## 550798, Protein ERGIC-53 in Apis mellifera

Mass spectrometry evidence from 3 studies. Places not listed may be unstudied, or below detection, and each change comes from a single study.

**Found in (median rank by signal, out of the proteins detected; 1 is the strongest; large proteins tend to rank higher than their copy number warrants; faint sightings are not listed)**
• venom | #100 of 450 (1 study)
• sperm | #380 of 3400 (1 study)
• whole body | #1100 of 1700 (1 study)